## Mus musculus NF-kappa-B inhibitor-interacting Ras-like protein 2 (Nkiras2)

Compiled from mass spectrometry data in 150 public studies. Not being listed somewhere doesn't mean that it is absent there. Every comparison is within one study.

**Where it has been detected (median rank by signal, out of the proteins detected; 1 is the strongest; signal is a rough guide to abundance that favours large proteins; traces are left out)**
  neural progenitor cells	#1100 of 6300 (1 study)
  mammary xenograft tumor (Homo sapiens with Mus musculus)	#2500 of 8100 (1 study)
  bone marrow inflammatory monocytes	#2600 of 6700 (1 study)
  embryo head	#2900 of 7400 (1 study)
  glomerulus	#3000 of 7400 (2 studies, 1100 to 4900)
  IMG microglial cells	#3100 of 7700 (2 studies, 3100 to 3200)
  cardiomyocytes	#2800 of 5800 (2 studies, 2600 to 2900)
  blood myeloid cells	#2900 of 6000 (1 study)
  Hoxb8-derived macrophages	#2700 of 5100 (2 studies, 2500 to 2800)
  brain endothelial cells	#3200 of 7200 (1 study)
  epididymal white adipose tissue	#3100 of 6700 (2 studies, 2000 to 4300)
  spinal cord stem cell cultures	#3400 of 7700 (1 study)
  pancreatic cancer organoids	#2800 of 5100 (1 study)
  striatum	#3100 of 6500 (3 studies, 2500 to 5800)
  pancreatic cancer cells	#3300 of 7100 (1 study)
  immortalized bone marrow-derived macrophages	#2600 of 4300 (4 studies, 2000 to 3300)
  B16 cells	#3000 of 5600 (1 study)
  heart left ventricle	#2900 of 5100 (2 studies, 2600 to 3100)
  alveolar macrophages	#2500 of 4000 (1 study)
  peritoneal macrophages	#3300 of 6800 (1 study)
  quadriceps muscle	#2600 of 4000 (1 study)
  small cell lung cancer cells	#3100 of 5700 (1 study)
  thoracic aorta	#3700 of 7900 (1 study)
  primary myoblasts	#3300 of 6000 (1 study)
  lung	#3800 of 7900 (7 studies, 2400 to 4800)
  Paneth cells (Mus musculus with Salmonella enterica)	#2900 of 4600 (1 study)
  primary neurons	#4100 of 9200 (1 study)
  hepatoma cells	#4000 of 8600 (1 study)
  testis	#3800 of 7800 (4 studies, 2600 to 4100)
  liver sinusoidal endothelial cells	#3500 of 6500 (1 study)
  liver-recruited macrophages	#3000 of 4600 (1 study)
  cerebellum	#3600 of 6700 (4 studies, 2700 to 4700)
  colon	#4200 of 8800 (3 studies, 4000 to 5300)
  bone marrow-derived macrophages	#3500 of 6200 (5 studies, 2900 to 5000)
  hypothalamus	#3400 of 6000 (1 study)
  ML-1 cells	#3700 of 7000 (1 study)
  Paneth cells	#3000 of 4600 (1 study)
  C2C12 myotubes	#3300 of 5400 (2 studies, 2100 to 4500)
  brain	#4000 of 7800 (3 studies, 2400 to 5600)
  hippocampus	#3700 of 6700 (2 studies, 2700 to 4800)
  cortical neurons	#3800 of 6900 (3 studies, 3700 to 3900)
  mIMCD3 cells	#3400 of 5400 (1 study)
  kidney	#3800 of 6800 (3 studies, 3200 to 4100)
  lung fibroblasts	#3900 of 7100 (1 study)
  adipose tissue	#3700 of 6500 (1 study)
  blastocyst	#3300 of 5200 (2 studies, 2900 to 3800)
  stomach	#4200 of 8000 (2 studies, 4000 to 4400)
  embryonic fibroblasts	#4200 of 7800 (4 studies, 3500 to 5300)
  hippocampal neurons	#4000 of 7300 (2 studies, 3600 to 4500)
  midbrain	#3400 of 5100 (1 study)
  round spermatids	#3800 of 6100 (2 studies, 3600 to 3900)
  B16-F10 cells	#4200 of 7400 (1 study)
  heart	#3800 of 6000 (3 studies, 1900 to 4100)
  brown adipose tissue	#3800 of 6100 (3 studies, 3200 to 4800)
  kidney glomerulus	#4600 of 8800 (1 study)
  ovary	#4400 of 7900 (1 study)
  B cells	#4300 of 7500 (1 study)
  RAW264.7 cells	#4000 of 6200 (1 study)
  pancreatic islets	#4600 of 8500 (2 studies, 4100 to 5200)
  spinal cord macrophages	#4600 of 8400 (1 study)
  T cells	#4400 of 7400 (1 study)
  spermatocytes	#4300 of 7000 (1 study)
  subcutaneous adipose tissue	#4800 of 8700 (1 study)
  lymph node T cells	#4300 of 7000 (1 study)
  retina	#3900 of 5900 (4 studies, 1700 to 4900)
  CD4+ T cells	#4400 of 7200 (4 studies, 3700 to 4700)
  CD8+ T cells	#4600 of 7700 (5 studies, 3600 to 5200)
  cultured microglia	#4400 of 7000 (1 study)
  BV-2 cells	#4100 of 6200 (3 studies, 4100 to 4200)
  hematopoietic progenitor cells	#4300 of 6600 (1 study)
  glomeruli	#5200 of 9700 (1 study)
  pancreas	#4600 of 7400 (2 studies)
  cortical astrocytes	#4300 of 6500 (1 study)
  visceral adipose tissue	#5000 of 8700 (1 study)
  Hepa 1-6 cells	#4700 of 7800 (1 study)
  intestinal epithelial cells	#4600 of 7300 (1 study)
  N9 microglia	#4300 of 6300 (1 study)
  Th2 cells	#4600 of 7200 (2 studies, 4500 to 4600)
  NIH-3T3 cells	#4500 of 6800 (1 study)
  mini-oocytes	#4200 of 6000 (1 study)
  colon epithelial cells	#4500 of 6800 (1 study)
  somites	#4800 of 7800 (1 study)
  C2C12 cells	#4700 of 7200 (1 study)
  anterior presomitic mesoderm	#4900 of 7500 (1 study)
  gonadal white adipocytes	#5000 of 7600 (1 study)
  liver	#5000 of 7600 (8 studies, middle half 4300 to 5200)
  cerebral cortex	#4800 of 7000 (1 study)
  embryonic stem cells	#4900 of 7200 (3 studies, 3600 to 5000)
  sciatic nerve	#4900 of 7200 (2 studies, 4800 to 5000)
  podocytes	#5000 of 7400 (1 study)
  posterior presomitic mesoderm	#5000 of 7400 (1 study)
  spermatogonia	#5000 of 7300 (1 study)
  spleen	#5300 of 8200 (4 studies, 2200 to 5400)
  blood progenitor cells	#5400 of 8300 (1 study)
  thymus	#5300 of 8000 (1 study)

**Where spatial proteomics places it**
  cytoplasm	liver

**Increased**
  TLR9 ligand added vs none, in wild-type B cells stimulated with anti-IgM and anti-CD40, in splenic CD23+ B cells from mice, purified and stimulated in vitro: 1.3x (n=4)
  TLR9 ligand added vs none, in Rock1 knockout B cells stimulated with anti-IgM and anti-CD40, in splenic CD23+ B cells from mice, purified and stimulated in vitro: 1.4x (n=4)
  day 3 vs day 0 of reprogramming, CYLD-deficient, in mouse embryonic fibroblasts and early iPSC colonies during reprogramming with Yamanaka factors: 1.5x (n=3)
  heterozygous Chchd10 mutant knock-in vs wild type, in heart tissue of mice: 1.5x (n=4)
  transfected Kdo2-lipid A (1 ng/mL, 24 h) vs untreated, in immortalized bone-marrow-derived macrophages from mice: 3.4x (n=3)
  high-fat diet-induced obesity vs chow-fed control, in inguinal white adipose tissue of adult male C57BL/6J mice: 3x (n=5)
  IL-4 and IL-33 vs untreated, in cultured primary mouse mast cells: 1.6x (n=4)
  zygotene vs leptotene spermatocytes, in sorted male germ cells from mouse testis: 1.7x (n=3)
  5% protein vs 20% protein diet, both high-carbohydrate, wild type, in white adipose tissue of mice: 1.7x (n=4)

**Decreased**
  wild-type C. rodentium-attached cells (6 dpi) vs uninfected, in EpCAM+ colonic epithelial cells sorted from distal colon of C57BL/6 mice: 1.9x (n=3)
  CRM12 C. rodentium-attached cells (6 dpi) vs uninfected, in EpCAM+ colonic epithelial cells sorted from distal colon of C57BL/6 mice: 1.9x (n=3)
  C. rodentium-attached vs non-attached cells, CRM12 infection at 6 dpi, in EpCAM+ colonic epithelial cells sorted from distal colon of C57BL/6 mice: 1.3x (n=3)
  Borcs7 knockout vs vector control, in Hoxb8-derived mouse macrophages: 1.8x (n=8)
  Pkp2 conditional knockout vs control, in right ventricle of mice: 1.4x (n=5)

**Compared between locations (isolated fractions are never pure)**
  kidney vs liver, ZT4, in Mus musculus nuclear extract: 2.9x higher (n=3)
  kidney vs liver, ZT7, in Mus musculus nuclear extract: 2.4x higher (n=3)
  lung vs liver, ZT7, in Mus musculus nuclear extract: 2.1x higher (n=3)
  nucleus vs cytosol, in mouse neural stem cells: 1.8x lower (n=4)